## V5H035, Putative cellular response to hypoxia, Ixodes ricinus

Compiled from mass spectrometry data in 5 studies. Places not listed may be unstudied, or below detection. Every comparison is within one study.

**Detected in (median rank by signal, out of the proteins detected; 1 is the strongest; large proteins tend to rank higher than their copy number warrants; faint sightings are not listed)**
hemocytes  no. 69 of 220 (1 study)
midgut  no. 220 of 810 (4 studies, 150 to 300)

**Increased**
midgut of adult female Ixodes ricinus ticks | 4 days after detachment vs unfed | 1.7-fold (n=3)
midgut of adult female Ixodes ricinus ticks | 6 days after detachment vs unfed | 1.6-fold (n=3)

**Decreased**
midgut of Ixodes ricinus nymphs | two days of feeding vs unfed | 1.9-fold (n=3)
midgut of Ixodes ricinus nymphs | fully fed vs unfed | 5-fold (n=3)